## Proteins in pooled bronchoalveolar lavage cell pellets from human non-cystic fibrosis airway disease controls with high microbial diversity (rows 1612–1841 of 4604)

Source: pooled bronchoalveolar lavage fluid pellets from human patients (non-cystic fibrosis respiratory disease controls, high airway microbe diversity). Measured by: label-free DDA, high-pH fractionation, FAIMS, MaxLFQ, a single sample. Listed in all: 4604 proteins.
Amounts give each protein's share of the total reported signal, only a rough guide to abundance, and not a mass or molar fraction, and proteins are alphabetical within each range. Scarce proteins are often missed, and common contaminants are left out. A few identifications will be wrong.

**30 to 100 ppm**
gene	accession
AARSD1	Q9BTE6
ABR	I3L4Y1
ACOX1	Q15067
ACSF3	Q4G176
ADH5	P11766
ADPRH	P54922
ADRM1	Q16186
AK3	Q9UIJ7
ALAD	P13716
ALCAM	Q13740
ALDH7A1	P49419
ALDOC	P09972
ALG2	Q9H553
ANKRD28	O15084
ANP32A	P39687
AP1B1	Q10567
APPL1	Q9UKG1
ARHGAP30	Q7Z6I6
ARL6IP5	O75915
BAIAP2	I3L4C2
BCAR1	P56945
BPGM	P07738
C1S	P09871
C8A	P07357
CA1	P00915
CA4	P22748
CAMK2G	Q13555
CAVIN1	Q6NZI2
CC2D1A	Q6P1N0
CCDC6	Q16204
CCDC88B	A6NC98
CCDC93	Q567U6
CFAP52	Q8N1V2
CFAP91	Q7Z4T9
CFAP96	A7E2U8
CHMP1B	Q7LBR1
CISD1	Q9NZ45
CLTA	P09496
COA3	Q9Y2R0
COMMD8	Q9NX08
CORO2A	Q92828
CPVL	Q9H3G5
CROCC	Q5TZA2
CSNK2A1	P68400
DAGLB	Q8NCG7
DCPS	Q96C86
DDX19B	Q9UMR2
DEF6	Q9H4E7
DENND10	Q8TCE6
DENND4C	Q5VZ89
DERA	Q9Y315
DHRS4	Q9BTZ2
DHX30	Q7L2E3
DNAH2	Q9P225
DNAJB6	O75190
DPCD	Q9BVM2
DPP4	P27487
DPP8	Q6V1X1
EDC4	Q6P2E9
EFCAB7	A8K855
EFEMP1	Q12805
EIF3E	P60228
EIF3L	Q9Y262
ENG	P17813
EPS15	P42566
EPS8L1	Q8TE68
ERAP1	Q9NZ08
ERGIC1	Q969X5
EXOC1	Q9NV70
FBLN1	P23142
FCN3	O75636
FETUB	Q9UGM5
FGD3	Q5JSP0
FGL2	Q14314
FHAD1	B1AJZ9
G3BP1	Q13283
GAS8	O95995
GCLC	P48506
GFM1	Q96RP9
GFPT1	Q06210
GLS	O94925
GLUL	P15104
GNG12	Q9UBI6
GRHPR	Q9UBQ7
GRK6	P43250
GTPBP1	O00178
H6PD	O95479
HCLS1	P14317
HECTD3	Q5T447
HLA-DMB	P28068
HMOX1	P09601
HNRNPF	P52597
HNRNPUL2	Q1KMD3
HP1BP3	Q5SSJ5
HUWE1	Q7Z6Z7
IFT70A	Q86WT1
IGHV1OR15-1	A0A075B7D0
IGHV3-30	P01768
IGHV3-73	A0A0B4J1V6
IGKV1-5	P01602
IGKV1D-13	A0A0B4J2D9
IGLV6-57	P01721
IL4I1	Q96RQ9
ILF2	Q12905
INF2	Q27J81
INPP5D	Q92835
ISOC1	Q96CN7
ITCH	Q96J02
ITIH3	Q06033
JUP	P14923
KARS1	Q15046
KIF13B	Q9NQT8
KIFBP	Q96EK5
KLC1	Q07866
KPNA1	P52294
KPNA3	O00505
KPNA4	O00629
LBP	P18428
LCP2	Q13094
LRPAP1	P30533
LRRC40	Q9H9A6
MAN2B1	O00754
MAP2K4	P45985
MBNL1	Q9NR56
MIA2	Q96PC5
MICU2	Q8IYU8
MMP8	P22894
MPC2	O95563
MRPL4	Q9BYD3
MRPS7	Q9Y2R9
MSRA	Q9UJ68
MT-ATP8	P03928
MTPN	P58546
MUC4	A0A0G2JM16
MYO1D	O94832
MYO1E	Q12965
NAAA	Q02083
NAPRT	Q6XQN6
NAXD	Q8IW45
NDRG1	Q92597
NDUFA6	P56556
NDUFB1	O75438
NEK7	Q8TDX7
NFKB1	P19838
NUDT4	Q9NZJ9
NUP210	Q8TEM1
OAS2	P29728
ODAD1	Q96M63
ORM2	P19652
OSBPL1A	Q9BXW6
OSBPL3	Q9H4L5
PA2G4	Q9UQ80
PADI4	Q9UM07
PBDC1	Q9BVG4
PDCD4	Q53EL6
PDE4DIP	Q5VU43
PDXDC1	Q6P996
PIN1	Q13526
PLXDC2	Q6UX71
POLR2B	P30876
PPA2	Q9H2U2
PPM1A	P35813
PPP1R7	Q15435
PPP2R2A	P63151
PPP6R1	Q9UPN7
PREP	P48147
PRKACA	P17612
PRKD2	Q9BZL6
PSMA7	O14818
PSMG3	Q9BT73
PTPN12	Q05209
PTRHD1	Q6GMV3
RAB13	P51153
RAB25	P57735
RAB3GAP1	Q15042
RAB43	Q86YS6
RABL2A	Q9UBK7
RBCK1	Q9BYM8
RBM12	Q9NTZ6
RBM39	Q14498
RBMX	P38159
RDH14	Q9HBH5
RECQL	P46063
RELA	Q04206
RIGI	O95786
RNF31	Q96EP0
RNPS1	Q15287
RO60	P10155
RPL28	P46779
RPSA	P08865
RRBP1	Q9P2E9
SAFB	Q15424
SEC31A	O94979
SERPINB9	P50453
SF1	Q15637
SF3B2	Q13435
SF3B3	Q15393
SH3GL1	Q99961
SHTN1	A0MZ66
SIGLEC14	Q08ET2
SIPA1	Q96FS4
SIRT2	Q8IXJ6
SKAP2	O75563
SLC25A6	P12236
SLC27A1	Q6PCB7
SPAG17	Q6Q759
SPR	P35270
SPTBN1	A0A087WUZ3
SRSF1	Q07955
SUMF2	Q8NBJ7
SUMO3	P55854
SYNGR2	O43760
TAP2	X5CMH5
TBCEL	Q5QJ74
TIGAR	Q9NQ88
TMC4	Q7Z404
TOR1B	O14657
TRA2B	P62995
TREM1	Q9NP99
TTC9C	Q8N5M4
TUSC2	O75896
TWF1	Q12792
TXNRD2	Q9NNW7
UBA7	P41226
VPS29	Q9UBQ0
VTI1B	Q9UEU0
WDR77	Q9BQA1
YES1	P07947
YIPF5	Q969M3
ZNF207	O43670